**Tc00.1047053507019.40 (histidine--tRNA ligase) in Trypanosoma cruzi**

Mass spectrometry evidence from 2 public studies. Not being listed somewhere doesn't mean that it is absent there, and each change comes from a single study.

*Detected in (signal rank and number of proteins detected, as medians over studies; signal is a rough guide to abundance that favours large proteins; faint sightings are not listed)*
amastigotes — no. 1100 of 4700 (1 study)
epimastigotes — no. 1400 of 7500 (1 study)
cultured cells — no. 890 of 1900 (1 study)
trypomastigotes — no. 1300 of 3400 (1 study)
cultured cells — no. 1000 of 1900 (1 study)